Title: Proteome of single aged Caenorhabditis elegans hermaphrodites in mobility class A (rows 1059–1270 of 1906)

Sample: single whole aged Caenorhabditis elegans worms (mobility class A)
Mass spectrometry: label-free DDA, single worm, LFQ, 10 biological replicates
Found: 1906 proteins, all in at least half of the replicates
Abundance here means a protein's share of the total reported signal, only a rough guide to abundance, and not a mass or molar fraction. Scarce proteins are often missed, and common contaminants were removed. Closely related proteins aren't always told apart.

Coatomer subunit alpha (copa-1): 110 ppm; Peroxisomal catalase 1 (ctl-2): 110 ppm; Uncharacterized protein byn-1 (byn-1): 110 ppm; Enoyl-[acyl-carrier-protein] reductase, mitochondrial (W09H1.5): 110 ppm, detected in 9 of 10; Probable coatomer subunit delta (copd-1): 110 ppm; Lysine ketoglutarate reductase (aass-1): 110 ppm; Probable NADH dehydrogenase [ubiquinone] iron-sulfur protein 6, mitochondrial (nduf-6): 110 ppm; Related to yeast Vacuolar Protein Sorting factor (vps-32.1): 110 ppm; Probable arginine--tRNA ligase, cytoplasmic (rars-1): 110 ppm; DUF19 domain-containing protein (CELE_D1086.12): 110 ppm; Uncharacterized protein C05D11.1 (C05D11.1): 110 ppm; MICOS complex subunit MIC27 (moma-1): 110 ppm, detected in 7 of 10; Non-muscle MYosin (nmy-2): 110 ppm; Cytokinesis defective protein 7 (cyk-7): 110 ppm, detected in 9 of 10; Eukaryotic translation initiation factor 3 subunit G (eif-3.G): 110 ppm; Protein SEC13 homolog (npp-20): 110 ppm; Suppressor/enhancer of lin-12 protein 9 (sel-9): 110 ppm; Probable NADH dehydrogenase [ubiquinone] iron-sulfur protein 2, mitochondrial (gas-1): 110 ppm; Vinculin (deb-1): 100 ppm; Putative 6-phosphogluconolactonase (Y57G11C.3): 100 ppm; Homogentisate 1,2-dioxygenase (hgo-1): 100 ppm, detected in 9 of 10; Acylaminoacyl-peptidase (dpf-5): 100 ppm; Coatomer subunit beta (copb-1): 100 ppm; Geranylgeranyl transferase type-2 subunit alpha (CELE_M57.2): 100 ppm; Integrin alpha pat-2 (pat-2): 100 ppm.
Cytosolic Fe-S cluster assembly factor NUBP1 homolog (nubp-1): 100 ppm; ACB domain-containing protein (ech-4): 100 ppm; Uncharacterized protein T28D9.4 (T28D9.4): 100 ppm, detected in 9 of 10; Ras-related protein ced-10 (ced-10): 100 ppm; Complex I-B14.5a (CELE_F45H10.3): 100 ppm; Mitochondrial Ribosomal Protein, Large (mrpl-12): 100 ppm, detected in 7 of 10; KH domain-containing protein (nova-1): 100 ppm; CX domain-containing protein (pqn-83): 100 ppm; Probable histone-binding protein lin-53 (lin-53): 100 ppm; Cathepsin X (cpz-2): 100 ppm; Cathepsin B-like cysteine proteinase 4 (cpr-4): 100 ppm; ABC transporter, class F (abcf-1): 100 ppm; Suppressor of aph-1 (sao-1): 100 ppm; CUB domain-containing protein (CELE_H34I24.2): 100 ppm; Conserved secreted protein (CELE_Y60A3A.21): 100 ppm, detected in 7 of 10; Piwi-like protein (ppw-1): 100 ppm; Succinate dehydrogenase cytochrome b560 subunit, mitochondrial (mev-1): 100 ppm; Alanine--glyoxylate aminotransferase 2, mitochondrial (CELE_T09B4.8): 100 ppm; Lipoamide acyltransferase component of branched-chain alpha-keto acid dehydrogenase complex, mitochondrial (dbt-1): 100 ppm; Neuronal calcium sensor 2 (ncs-2): 100 ppm; Probable glycylpeptide N-tetradecanoyltransferase (nmt-1): 100 ppm; Probable protein phosphatase 2C T23F11.1 (ppm-2): 100 ppm; RPOLD domain-containing protein (rpac-40): 100 ppm; Monoglyceride lipase faah-4 (faah-4): 100 ppm; F-actin-capping protein subunit alpha (cap-1): 100 ppm.
Cys_knot domain-containing protein (CELE_T23B12.8): 100 ppm; RNA helicase (C24H12.4): 100 ppm; Ribosome maturation protein SBDS (sbds-1): 100 ppm; Hydroxyacid-oxoacid transhydrogenase, mitochondrial (hphd-1): 100 ppm, detected in 8 of 10; Skp1-related protein (skr-2): 100 ppm; A_deaminase domain-containing protein (adah-1): 100 ppm; T20D4.11-like domain-containing protein (CELE_F08D12.7): 100 ppm; Dehydrogenase/reductase SDR family member 4 (dhrs-4): 100 ppm, detected in 9 of 10; Calponin-homology (CH) domain-containing protein (cpt-2): 99 ppm; RNA helicase (ddx-19): 99 ppm; NADH dehydrogenase [ubiquinone] flavoprotein 1, mitochondrial (nuo-1): 99 ppm; Glycogen [starch] synthase (gsy-1): 99 ppm; Complex I-ESSS (CELE_F42G8.10): 99 ppm, detected in 7 of 10; Alpha-carbonic anhydrase domain-containing protein (cah-4): 99 ppm; RAs-related GTP-binding protein A (raga-1): 98 ppm; Calnexin (cnx-1): 98 ppm; Calpain clp-1 (clp-1): 98 ppm; Synaptobrevin-1 (snb-1): 98 ppm; Probable 3-hydroxyacyl-CoA dehydrogenase B0272.3 (B0272.3): 98 ppm; Probable phytanoyl-CoA dioxygenase (ZK550.6): 98 ppm; Protein phosphatase 1 regulatory subunit SDS22 homolog (sds-22): 98 ppm; Aha1_N domain-containing protein (ahsa-1): 98 ppm; CS domain-containing protein (nud-1): 97 ppm; Coiled-coil domain-containing protein 47 (ccdc-47): 97 ppm, detected in 9 of 10; Probable mitochondrial import inner membrane translocase subunit tin-44 (tin-44): 97 ppm, detected in 9 of 10.
Aldedh domain-containing protein (alh-7): 97 ppm; Alkyldihydroxyacetonephosphate synthase (ads-1): 97 ppm; Protein phosphatase ppm-1.G (ppm-1.G): 97 ppm, detected in 7 of 10; Guanyl-specific ribonuclease pgl-3 (pgl-3): 97 ppm; Probable prefoldin subunit 6 (pfd-6): 97 ppm; Sm domain-containing protein (lsm-7): 97 ppm; Ubiquitin carboxyl-terminal hydrolase (usp-5): 97 ppm; Probable prefoldin subunit 4 (pfd-4): 96 ppm, detected in 8 of 10; UPF0375 protein Y45F10C.4 (Y45F10C.4): 96 ppm, detected in 6 of 10; RRM domain-containing protein (C02B10.4): 96 ppm, detected in 7 of 10; Fibronectin type-III domain-containing protein (sax-7): 96 ppm; FACT complex subunit spt-16 (spt-16): 96 ppm; Uncharacterized protein ZK1307.1 (ZK1307.1): 96 ppm; DUF19 domain-containing protein (CELE_D1086.6): 96 ppm; Heterogeneous nuclear ribonucleoprotein K homolog (hrpk-1): 96 ppm, detected in 9 of 10; TIL domain-containing protein (C25E10.10): 95 ppm, detected in 9 of 10; Pumilio domain-containing protein 12 (puf-12): 95 ppm; LIM zinc-binding domain-containing protein (valv-1): 95 ppm; Acyl-CoA dehydrogenase family member 11 (acdh-11): 94 ppm; DUF3810 domain-containing protein (C23H3.2): 94 ppm; TransThyretin-Related family domain (ttr-14): 94 ppm, detected in 9 of 10; Probable actin-related protein 2/3 complex subunit 4 (arx-6): 94 ppm; PITH domain-containing protein ZK353.9 (ZK353.9): 94 ppm; Probable DNA-directed RNA polymerases I, II, and III subunit RPABC2 (rpb-6): 93 ppm, detected in 6 of 10; UBX domain-containing protein 1 (ubxn-1): 93 ppm.
SLC (SoLute Carrier) homolog (slc-25a18.1): 93 ppm; Prefoldin subunit 2 (pfd-2): 93 ppm; SHNi-TPR domain-containing protein (nasp-2): 93 ppm; GOLD domain-containing protein (tmed-4): 93 ppm, detected in 8 of 10; Probable coatomer subunit gamma (copg-1): 93 ppm; Aldedh domain-containing protein (alh-12): 93 ppm; Serine/threonine-protein phosphatase PP1-gamma (gsp-3/gsp-4): 93 ppm; Uncharacterized protein K12H4.5 (K12H4.5): 93 ppm; Peptidase A1 domain-containing protein (asp-5): 93 ppm; Sm domain-containing protein (lsm-6): 92 ppm; tRNA (cytosine(34)-C(5))-methyltransferase (nsun-2): 92 ppm; Eukaryotic translation initiation factor 5 (C37C3.2): 92 ppm; L-xylulose reductase (dhs-21): 92 ppm; UDP-glucuronosyltransferase (ugt-22): 92 ppm; HORMA domain-containing protein (htp-1): 92 ppm; U5 small nuclear ribonucleoprotein 200 kDa helicase (snrp-200): 92 ppm; Galectin (lec-11): 92 ppm; DUF19 domain-containing protein (CELE_Y43F8B.11): 92 ppm; Acyl-coenzyme A oxidase acox-1.1 (acox-1.1): 92 ppm; Complex I-B22 (C16A3.5): 92 ppm; PHAryngeal gland Toxin-related (phat-7): 92 ppm, detected in 8 of 10; Apple domain-containing protein (CELE_T21B6.3): 91 ppm; Enoyl-CoA Hydratase (ech-5): 91 ppm; Aldedh domain-containing protein (alh-10): 91 ppm; Talin (tln-1): 91 ppm.
Probable U2 small nuclear ribonucleoprotein A' (mog-2): 91 ppm; E3 ubiquitin-protein ligase hecd-1 (hecd-1): 91 ppm; TAil-Anchored Protein (taap-1): 91 ppm; 4-hydroxyphenylpyruvate dioxygenase (hpd-1): 91 ppm; Dipeptidyl peptidase 3 (dpt-1): 90 ppm; Complex I-B15 (nuo-6): 90 ppm, detected in 9 of 10; Bestrophin homolog 14 (best-14): 90 ppm; Microtubule End Binding Protein (ebp-1): 90 ppm; CCR4-NOT transcription complex subunit let-711 (let-711): 90 ppm; Lipid droplet localized protein (ldp-1): 90 ppm; Nucleolar GTP-binding protein 1 (nog-1): 89 ppm; Proteasome activator complex subunit 4 (C14C10.5): 89 ppm; P-granule-associated protein deps-1 (deps-1): 89 ppm; Acyltransferase 3 domain-containing protein (CELE_ZK899.2): 89 ppm, detected in 8 of 10; DUF19 domain-containing protein (C36C5.5): 89 ppm, detected in 9 of 10; Probable H/ACA ribonucleoprotein complex subunit 1-like protein (garr-1): 89 ppm; Ubiquitin-like modifier-activating enzyme 5 (uba-5): 89 ppm; HECT-type E3 ubiquitin transferase (eel-1): 89 ppm; J domain-containing protein (dnj-13): 88 ppm; Chondroitin proteoglycan-2 (cpg-2): 88 ppm; Ubiquitin carboxyl-terminal hydrolase 7 (math-33): 88 ppm; Argonaute protein hrde-1 (hrde-1): 88 ppm, detected in 9 of 10; Nuclear Pore complex Protein (npp-21): 87 ppm; Probable isocitrate dehydrogenase [NAD] subunit beta, mitochondrial (idhb-1): 87 ppm; GST N-terminal domain-containing protein (CELE_Y57A10A.26): 87 ppm.
WD_REPEATS_REGION domain-containing protein (CELE_Y54H5A.1): 87 ppm; Uncharacterized protein F42A8.1 (F42A8.1): 87 ppm; Glucose-6-phosphate 1-dehydrogenase (gspd-1): 87 ppm; ATPase family AAA domain-containing protein 3 (atad-3): 87 ppm; SERPIN domain-containing protein (srp-6): 87 ppm; V-type proton ATPase 16 kDa proteolipid subunit c 1 (vha-1): 87 ppm, detected in 7 of 10; DUF19 domain-containing protein (CELE_F35F10.5): 87 ppm, detected in 7 of 10; Embryonic developmental protein tofu-6 (tofu-6): 87 ppm; Thioredoxin domain-containing protein (erp-44.1): 87 ppm; CYTH domain-containing protein (CELE_F35D11.4): 86 ppm, detected in 8 of 10; UBX domain-containing protein 2 (ubxn-2): 86 ppm; CALUmenin (Calcium-binding protein) homolog (calu-1): 86 ppm; Phospholipase A2 (CELE_Y69A2AL.2): 86 ppm, detected in 9 of 10; Probable dynactin subunit 2 (dnc-2): 86 ppm; Actin-interacting protein 1 (unc-78): 86 ppm; Very-long-chain 3-oxooacyl-coA reductase let-767 (let-767): 85 ppm; Arrestin_C domain-containing protein (arrd-25): 85 ppm; Probable glycerol-3-phosphate dehydrogenase, mitochondrial (gpdh-3): 85 ppm; High mobility group protein hmg-12 (hmg-12): 85 ppm; SH3 domain-containing protein (eps-8): 85 ppm; Heat shock protein Hsp-16.1/Hsp-16.11 (hsp-16.1/hsp-16.2): 85 ppm; SYstemic Stress signaling Mediator (sysm-1): 85 ppm, detected in 9 of 10; Probable prefoldin subunit 1 (pfd-1): 84 ppm, detected in 9 of 10; Heterogeneous nuclear RibonucleoProtein U (hrpu-2): 84 ppm; FiLamiN (Actin binding protein) homolog (fln-2): 84 ppm.
Nucleolar GTP-binding protein 2 (ngp-1): 84 ppm; ATP-dependent 6-phosphofructokinase 1 (pfk-1.1): 84 ppm; Dipeptidyl peptidase family member 2 (dpf-2): 84 ppm; Cysteine desulfurase, mitochondrial (nfs-1): 84 ppm; NTF2-related export protein (nxt-1): 83 ppm, detected in 9 of 10; HMG (hmg-11): 83 ppm, detected in 9 of 10; Protein kinase domain-containing protein (C39H7.1): 83 ppm; Tubulin alpha chain (tba-4): 83 ppm, detected in 9 of 10; Ribosome biogenesis protein WDR12 homolog (wdr-12): 83 ppm; Protein pid-3 (pid-3): 83 ppm, detected in 9 of 10; GPN-loop GTPase 1 (gop-2): 83 ppm; SNAP (Soluble NSF Attachment Protein) homolog (snap-1): 82 ppm; Chromo domain-containing protein (cec-5): 82 ppm, detected in 7 of 10; Probable prefoldin subunit 5 (pfd-5): 82 ppm, detected in 9 of 10; KH domain-containing protein akap-1 (akap-1): 82 ppm, detected in 7 of 10; Protein sleepless (CELE_K11H12.7): 82 ppm; CDGSH Iron Sulfur Domain protein homolog (cisd-3.2): 82 ppm; Zygote defective protein 9 (zyg-9): 81 ppm; Serine/threonine-protein phosphatase PP1-alpha (gsp-1): 81 ppm, detected in 9 of 10; RNA helicase (B0511.6): 81 ppm; NADH dehydrogenase [ubiquinone] iron-sulfur protein 4, mitochondrial (lpd-5): 81 ppm; FAD_binding_2 domain-containing protein (CELE_F48E8.3): 81 ppm; N-acetyltransferase domain-containing protein 1 (CELE_ZK1098.11): 81 ppm; Serine/threonine-protein phosphatase 2A regulatory subunit pptr-1 (pptr-1): 81 ppm; Glutamate synthase (NADH) (CELE_W07E11.1): 81 ppm.
DNA-directed RNA polymerases I, II, and III subunit RPABC1 (rpb-5): 81 ppm, detected in 9 of 10; Bis(5'-nucleosyl)-tetraphosphatase [asymmetrical] (ndx-4): 80 ppm; Nicotinic receptor-associated protein 4 (nra-4): 80 ppm; Tr-type G domain-containing protein (eftu-2): 80 ppm; RNA-binding protein rnp-4 (rnp-4): 80 ppm; Putative tricarboxylate transport protein, mitochondrial (K11H3.3): 80 ppm; Mitochondrial 2-oxoglutarate/malate carrier protein (misc-1): 80 ppm; 26S proteasome non-ATPase regulatory subunit 5 (CELE_F35G12.12): 80 ppm; SAP domain-containing protein (CELE_Y53G8AR.6): 80 ppm; WD_REPEATS_REGION domain-containing protein (CELE_Y41C4A.32): 80 ppm; Putative phospholipase B-like 2 (F09B12.3): 80 ppm; TransThyretin-Related family domain (CELE_D1086.17): 80 ppm, detected in 5 of 10.